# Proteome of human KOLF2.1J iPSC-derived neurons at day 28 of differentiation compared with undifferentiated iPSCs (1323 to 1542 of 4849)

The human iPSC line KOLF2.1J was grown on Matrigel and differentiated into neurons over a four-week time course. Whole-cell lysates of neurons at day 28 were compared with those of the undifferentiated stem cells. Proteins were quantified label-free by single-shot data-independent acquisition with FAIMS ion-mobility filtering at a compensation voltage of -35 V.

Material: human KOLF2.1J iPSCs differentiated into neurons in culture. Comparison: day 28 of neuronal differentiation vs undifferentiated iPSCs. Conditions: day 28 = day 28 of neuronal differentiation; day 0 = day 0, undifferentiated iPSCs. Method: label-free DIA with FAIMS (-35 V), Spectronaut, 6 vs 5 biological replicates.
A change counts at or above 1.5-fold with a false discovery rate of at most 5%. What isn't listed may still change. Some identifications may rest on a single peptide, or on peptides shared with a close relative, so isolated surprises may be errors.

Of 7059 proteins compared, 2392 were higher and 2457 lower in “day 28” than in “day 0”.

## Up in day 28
• ASAP1 [Q9ULH1]  8.2-fold, 6/6 agree, q=2e-09
• RAB22A [Q9UL26]  8.2-fold, 6/6 agree, q=3e-09
• MAPK8IP3 [Q9UPT6]  8.2-fold, 6/6 agree, q=1e-05
• NLGN2 [Q8NFZ4]  8.2-fold, 6/6 agree, q=2e-09
• AMOT [Q4VCS5]  8.2-fold, 6/6 agree, q=0.002
• CCDC184 [Q52MB2]  8.2-fold, 4/4 agree, q=0.02
• PGM2L1 [Q6PCE3]  8.2-fold, 6/6 agree, q=6e-13
• CPT1C [Q8TCG5]  8.2-fold, 6/6 agree, q=5e-08
• FUCA1 [P04066]  8.2-fold, 6/6 agree, q=2e-08
• ADCY9 [O60503]  8.2-fold, 6/6 agree, q=6e-07
• DAAM1 [Q9Y4D1]  8.2-fold, 6/6 agree, q=6e-11
• MPP2 [Q14168]  8.2-fold, 6/6 agree, q=2e-12
• TUBB1 [Q9H4B7]  8.2-fold, 6/6 agree, q=4e-07
• CTSB [P07858]  8.1-fold, 6/6 agree, q=3e-08
• PTPRS [Q13332]  8.1-fold, 6/6 agree, q=5e-10
• ARHGEF12 [Q9NZN5]  8.1-fold, 6/6 agree, q=2e-09
• PCDH7 [O60245]  8.1-fold, 6/6 agree, q=2e-10
• HERC1 [H0YLG2]  8.1-fold, 6/6 agree, q=2e-06
• ROBO2 [Q9HCK4]  8-fold, 6/6 agree, q=1e-05
• KIAA1549 [Q9HCM3]  8-fold, 6/6 agree, q=2e-10
• KALRN [O60229]  8-fold, 6/6 agree, q=0.02
• RTN4 [Q9NQC3]  8-fold, 6/6 agree, q=5e-13
• PACS1 [Q6VY07]  8-fold, 6/6 agree, q=9e-11
• EVI5L [Q96CN4]  7.9-fold, 6/6 agree, q=3e-09
• EHD2 [Q9NZN4]  7.9-fold, 6/6 agree, q=6e-08
• SRR [Q9GZT4]  7.9-fold, 6/6 agree, q=3e-10
• HOMER3 [Q9NSC5]  7.9-fold, 6/6 agree, q=4e-07
• PIK3CA [P42336]  7.9-fold, 6/6 agree, q=5e-09
• TUB [P50607]  7.9-fold, 6/6 agree, q=0.02
• RADIL [Q96JH8]  7.8-fold, 6/6 agree, q=0.02
• STK32C [Q86UX6]  7.8-fold, 6/6 agree, q=9e-10
• DNM3 [Q9UQ16]  7.8-fold, 6/6 agree, q=2e-12
• UBASH3B [Q8TF42]  7.8-fold, 6/6 agree, q=0.0007
• PSD3 [Q9NYI0]  7.7-fold, 6/6 agree, q=4e-09
• MT-ATP8 [P03928]  7.7-fold, 6/6 agree, q=0.0008
• SYT2 [Q8N9I0]  7.7-fold, 6/6 agree, q=1e-12
• AGPAT1 [Q99943]  7.7-fold, 6/6 agree, q=1e-06
• ZKSCAN1 [P17029]  7.7-fold, 6/6 agree, q=9e-07
• CKB [P12277]  7.7-fold, 6/6 agree, q=2e-11
• ADAM22 [Q9P0K1]  7.7-fold, 6/6 agree, q=1e-07
• RFK [Q969G6]  7.7-fold, 6/6 agree, q=4e-05
• DNAJB14 [Q8TBM8]  7.6-fold, 6/6 agree, q=3e-07
• RANBP6 [O60518]  7.6-fold, 6/6 agree, q=5e-10
• CASK [A0A2U3TZM4]  7.6-fold, 6/6 agree, q=3e-12
• RPS6KA3 [P51812]  7.6-fold, 6/6 agree, q=2e-10
• KIF5C [O60282]  7.6-fold, 6/6 agree, q=1e-12
• DOT1L [Q8TEK3]  7.6-fold, 6/6 agree, q=4e-11
• SBF1 [O95248]  7.6-fold, 6/6 agree, q=1e-11
• PCDHB16 [Q9NRJ7]  7.5-fold, 6/6 agree, q=3e-06
• PTN [P21246]  7.5-fold, 6/6 agree, q=1e-07
• SERPINI1 [Q99574]  7.5-fold, 6/6 agree, q=2e-07
• ARHGEF17 [Q96PE2]  7.5-fold, 5/5 agree, q=2e-06
• FAM210B [Q96KR6]  7.5-fold, 4/4 agree, q=0.0004
• CFL2 [Q9Y281]  7.4-fold, 6/6 agree, q=4e-11
• H2BC1 [Q96A08]  7.4-fold, 6/6 agree, q=0.002
• SYT13 [Q7L8C5]  7.4-fold, 6/6 agree, q=3e-06
• FAM171A1 [Q5VUB5]  7.4-fold, 6/6 agree, q=1e-08
• ITGA7 [Q13683]  7.4-fold, 6/6 agree, q=2e-10
• GSTM2 [P28161]  7.4-fold, 6/6 agree, q=2e-09
• ARL6IP5 [O75915]  7.4-fold, 6/6 agree, q=4e-12
• SGIP1 [Q9BQI5]  7.3-fold, 6/6 agree, q=3e-08
• EPM2AIP1 [Q7L775]  7.3-fold, 6/6 agree, q=2e-10
• FSD1 [Q9BTV5]  7.3-fold, 6/6 agree, q=2e-11
• ARL8A [Q96BM9]  7.3-fold, 6/6 agree, q=5e-07
• KIFAP3 [Q92845]  7.2-fold, 6/6 agree, q=5e-09
• MADD [Q8WXG6]  7.2-fold, 6/6 agree, q=2e-10
• ONECUT3 [O60422]  7.2-fold, 6/6 agree, q=2e-06
• ACVR1B [P36896]  7.2-fold, 6/6 agree, q=3e-06
• DNAJC5 [Q9H3Z4]  7.2-fold, 6/6 agree, q=4e-08
• CACNG8 [Q8WXS5]  7.2-fold, 6/6 agree, q=9e-09
• RAC3 [P60763]  7.2-fold, 6/6 agree, q=1e-08
• PTEN [P60484]  7.2-fold, 6/6 agree, q=5e-10
• C1orf226 [A1L170]  7.1-fold, 5/5 agree, q=7e-10
• KIDINS220 [Q9ULH0]  7.1-fold, 6/6 agree, q=2e-11
• LETMD1 [Q6P1Q0]  7.1-fold, 6/6 agree, q=2e-05
• RAB11FIP2 [Q7L804]  7.1-fold, 6/6 agree, q=8e-08
• ATP9A [O75110]  7.1-fold, 6/6 agree, q=0.003
• SOD2 [P04179]  7-fold, 6/6 agree, q=1e-06
• GNAI1 [P63096]  7-fold, 6/6 agree, q=4e-10
• CYLD [Q9NQC7]  7-fold, 6/6 agree, q=3e-09
• TBC1D10B [Q4KMP7]  7-fold, 6/6 agree, q=5e-09
• PRDX5 [P30044]  7-fold, 6/6 agree, q=4e-11
• ASAH1 [Q13510]  6.9-fold, 6/6 agree, q=9e-11
• HDGFL3 [Q9Y3E1]  6.9-fold, 6/6 agree, q=1e-05
• COMTD1 [Q86VU5]  6.9-fold, 6/6 agree, q=7e-08
• NEO1 [Q92859]  6.9-fold, 6/6 agree, q=4e-09
• TMEM132A [Q24JP5]  6.9-fold, 6/6 agree, q=4e-11
• WDR13 [Q9H1Z4]  6.9-fold, 6/6 agree, q=2e-07
• RAP2A [P10114]  6.9-fold, 6/6 agree, q=8e-07
• TPPP [O94811]  6.8-fold, 6/6 agree, q=7e-08
• RYR1 [P21817]  6.8-fold, 6/6 agree, q=2e-07
• GATB [O75879]  6.8-fold, 6/6 agree, q=4e-05
• CDH4 [P55283]  6.8-fold, 6/6 agree, q=8e-07
• CYTH1 [Q15438]  6.8-fold, 6/6 agree, q=1e-09
• POLE2 [P56282]  6.8-fold, 4/5 agree, q=0.03
• HSPA4L [O95757]  6.7-fold, 6/6 agree, q=1e-12
• ATP1A3 [P13637]  6.7-fold, 6/6 agree, q=2e-07
• PTPN5 [P54829]  6.7-fold, 6/6 agree, q=1e-05
• DKK3 [Q9UBP4]  6.7-fold, 5/5 agree, q=1e-08
• PRKACB [P22694]  6.7-fold, 6/6 agree, q=3e-08
• SANBR [Q6NSI8]  6.7-fold, 6/6 agree, q=3e-05
• ESRRG [P62508]  6.7-fold, 6/6 agree, q=0.0005
• CHCHD6 [Q9BRQ6]  6.7-fold, 6/6 agree, q=1e-07
• SLC25A14 [O95258]  6.6-fold, 6/6 agree, q=2e-06
• DUSP3 [P51452]  6.6-fold, 6/6 agree, q=2e-09
• LRRC57 [Q8N9N7]  6.6-fold, 6/6 agree, q=7e-11
• ATP5F1B [P06576]  6.6-fold, 6/6 agree, q=7e-10
• NRP1 [O14786]  6.6-fold, 6/6 agree, q=1e-07
• PREX2 [Q70Z35]  6.6-fold, 4/4 agree, q=8e-05
• GPSM1 [A0A0A0MSK4]  6.6-fold, 6/6 agree, q=2e-07

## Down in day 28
• TBL3 [Q12788]  4.7-fold, 6/6 agree, q=2e-10
• ASF1A [Q9Y294]  4.7-fold, 6/6 agree, q=2e-06
• ELAC2 [Q9BQ52]  4.7-fold, 6/6 agree, q=1e-10
• POT1 [Q9NUX5]  4.7-fold, 3/3 agree, q=0.02
• PRC1 [O43663]  4.7-fold, 4/4 agree, q=0.0005
• SLC1A5 [Q15758]  4.6-fold, 6/6 agree, q=2e-06
• SEMA6A [Q9H2E6]  4.6-fold, 6/6 agree, q=5e-09
• UXT [Q9UBK9]  4.6-fold, 5/5 agree, q=1e-06
• UTP20 [O75691]  4.6-fold, 6/6 agree, q=2e-08
• NUP107 [P57740]  4.6-fold, 6/6 agree, q=0.001
• PARP4 [Q9UKK3]  4.6-fold, 2/2 agree, q=0.001
• TRHDE [Q9UKU6]  4.6-fold, 6/6 agree, q=1e-05
• TYW1B/TYW1 [Q6NUM6]  4.6-fold, 2/2 agree, q=0.0001
• RBM7 [Q9Y580]  4.6-fold, 5/5 agree, q=1e-10
• IMP3 [Q9NV31]  4.6-fold, 6/6 agree, q=6e-09
• POLR1G [O15446]  4.6-fold, 6/6 agree, q=6e-07
• PTPN13 [Q12923]  4.6-fold, 5/5 agree, q=2e-07
• ZNF219 [Q9P2Y4]  4.6-fold, 6/6 agree, q=2e-10
• NUP153 [P49790]  4.6-fold, 6/6 agree, q=3e-11
• CLUH [A0A494C0R8]  4.6-fold, 6/6 agree, q=4e-10
• RPL3L [Q92901]  4.6-fold, 6/6 agree, q=0.0005
• RBBP7 [Q16576]  4.6-fold, 4/4 agree, q=7e-06
• NOC2L [Q9Y3T9]  4.6-fold, 6/6 agree, q=4e-07
• FBXO28 [Q9NVF7]  4.6-fold, 2/2 agree, q=1e-05
• NOL6 [Q9H6R4]  4.5-fold, 6/6 agree, q=2e-11
• CREBBP [Q92793]  4.5-fold, 6/6 agree, q=1e-09
• RPLP0 [P05388]  4.5-fold, 6/6 agree, q=1e-09
• FADS1 [O60427]  4.5-fold, 6/6 agree, q=5e-09
• MDC1 [Q14676]  4.5-fold, 6/6 agree, q=2e-08
• ANKRD17 [O75179]  4.5-fold, 6/6 agree, q=4e-10
• URB1 [O60287]  4.5-fold, 6/6 agree, q=3e-09
• NUB1 [Q9Y5A7]  4.5-fold, 6/6 agree, q=1e-05
• AAR2 [Q9Y312]  4.5-fold, 6/6 agree, q=2e-07
• VPS13B [Q7Z7G8]  4.5-fold, 4/4 agree, q=0.0002
• GNL2 [Q13823]  4.5-fold, 6/6 agree, q=3e-08
• SMN1 [Q16637]  4.5-fold, 6/6 agree, q=2e-07
• ADAMTS7 [Q9UKP4]  4.5-fold, 3/3 agree, q=0.0001
• PXDN [Q92626]  4.5-fold, 6/6 agree, q=0.003
• ROCK1 [Q13464]  4.4-fold, 6/6 agree, q=0.001
• CCNK [O75909]  4.4-fold, 5/5 agree, q=0.0006
• KEAP1 [Q14145]  4.4-fold, 6/6 agree, q=2e-07
• PCNA [P12004]  4.4-fold, 6/6 agree, q=2e-06
• TOMM34 [Q15785]  4.4-fold, 6/6 agree, q=2e-08
• HEPH [Q9BQS7]  4.4-fold, 2/2 agree, q=0.001
• INTS13 [Q9NVM9]  4.4-fold, 6/6 agree, q=6e-08
• DDX52 [Q9Y2R4]  4.4-fold, 6/6 agree, q=2e-07
• THAP4 [Q8WY91]  4.4-fold, 4/4 agree, q=8e-06
• POGK [Q9P215]  4.4-fold, 2/2 agree, q=9e-05
• CHD1 [O14646]  4.3-fold, 6/6 agree, q=5e-10
• INF2 [Q27J81]  4.3-fold, 6/6 agree, q=4e-09
• EHMT2 [A0A0G2JIR1]  4.3-fold, 6/6 agree, q=4e-10
• CDK9 [P50750]  4.3-fold, 4/4 agree, q=3e-05
• PRMT3 [O60678]  4.3-fold, 6/6 agree, q=7e-09
• USP28 [Q96RU2]  4.3-fold, 2/2 agree, q=0.001
• KIF11 [P52732]  4.3-fold, 5/6 agree, q=0.03
• BCCIP [Q9P287]  4.3-fold, 6/6 agree, q=4e-08
• KAT14 [Q9H8E8]  4.3-fold, 2/2 agree, q=9e-05
• NTAN1 [Q96AB6]  4.3-fold, 2/2 agree, q=3e-05
• ATR [Q13535]  4.3-fold, 2/2 agree, q=2e-06
• KIFBP [Q96EK5]  4.3-fold, 6/6 agree, q=1e-07
• IPO11 [Q9UI26]  4.3-fold, 6/6 agree, q=2e-09
• HLA-A [P04439]  4.3-fold, 6/6 agree, q=7e-09
• BOLA3 [Q53S33]  4.3-fold, 2/2 agree, q=9e-05
• RIOX1 [Q9H6W3]  4.3-fold, 6/6 agree, q=8e-09
• HDAC8 [A0A3B3IRI9]  4.3-fold, 6/6 agree, q=9e-07
• BYSL [Q13895]  4.3-fold, 6/6 agree, q=3e-11
• MEN1 [A0A5F9ZHS3]  4.3-fold, 2/2 agree, q=0.006
• NAP1L1 [B7Z9C2]  4.3-fold, 6/6 agree, q=6e-09
• ABCF2 [Q9UG63]  4.3-fold, 6/6 agree, q=8e-09
• TOE1 [Q96GM8]  4.3-fold, 5/5 agree, q=7e-09
• RPL7L1 [Q6DKI1]  4.3-fold, 6/6 agree, q=6e-11
• TBP [P20226]  4.3-fold, 5/5 agree, q=0.0002
• LGMN [Q99538]  4.2-fold, 6/6 agree, q=9e-06
• PNP [P00491]  4.2-fold, 6/6 agree, q=3e-11
• CHD7 [Q9P2D1]  4.2-fold, 6/6 agree, q=5e-09
• PPWD1 [Q96BP3]  4.2-fold, 5/5 agree, q=5e-07
• ZMYM4 [Q5VZL5]  4.2-fold, 6/6 agree, q=1e-09
• NAA16 [Q6N069]  4.2-fold, 5/5 agree, q=8e-05
• GNAT3 [A8MTJ3]  4.2-fold, 5/5 agree, q=9e-05
• CRLF3 [Q8IUI8]  4.2-fold, 6/6 agree, q=4e-06
• POLR2G [P62487]  4.2-fold, 6/6 agree, q=3e-06
• PRORP [O15091]  4.2-fold, 6/6 agree, q=1e-07
• DDX56 [Q9NY93]  4.2-fold, 6/6 agree, q=2e-08
• DNTTIP2 [Q5QJE6]  4.2-fold, 6/6 agree, q=4e-10
• GRSF1 [Q12849]  4.2-fold, 5/5 agree, q=2e-07
• MRPS34 [P82930]  4.2-fold, 6/6 agree, q=6e-07
• NOL11 [Q9H8H0]  4.2-fold, 6/6 agree, q=1e-09
• GPN3 [Q9UHW5]  4.2-fold, 3/3 agree, q=2e-05
• TRIM28 [Q13263]  4.1-fold, 6/6 agree, q=9e-12
• SERBP1 [Q8NC51]  4.1-fold, 6/6 agree, q=2e-08
• UBN2 [Q6ZU65]  4.1-fold, 5/5 agree, q=0.0003
• THOC6 [Q86W42]  4.1-fold, 5/5 agree, q=4e-07
• EIF4G1 [Q04637]  4.1-fold, 6/6 agree, q=2e-10
• UNC119B [A6NIH7]  4.1-fold, 6/6 agree, q=0.0002
• ARID3B [Q8IVW6]  4.1-fold, 6/6 agree, q=7e-10
• EXOSC2 [Q13868]  4.1-fold, 6/6 agree, q=3e-11
• DCAF15 [Q66K64]  4.1-fold, 2/2 agree, q=1e-05
• KRT19 [P08727]  4.1-fold, 6/6 agree, q=0.008
• MVB12A [Q96EY5]  4.1-fold, 6/6 agree, q=7e-07
• EXOSC10 [Q01780]  4.1-fold, 6/6 agree, q=3e-11
• DUS1L [Q6P1R4]  4.1-fold, 5/5 agree, q=4e-06
• NIBAN2 [Q96TA1]  4.1-fold, 6/6 agree, q=1e-06
• BUD23 [O43709]  4.1-fold, 2/2 agree, q=1e-05
• NAT10 [Q9H0A0]  4.1-fold, 6/6 agree, q=7e-10
• GMPS [P49915]  4.1-fold, 6/6 agree, q=2e-10
• RCE1 [Q9Y256]  4.1-fold, 6/6 agree, q=8e-09
• AKAP13 [Q12802]  4.1-fold, 6/6 agree, q=7e-09
• IK [Q13123]  4.1-fold, 6/6 agree, q=2e-06
• IMP4 [Q96G21]  4.1-fold, 4/4 agree, q=7e-06
• FNBP4 [Q8N3X1]  4.1-fold, 2/2 agree, q=0.001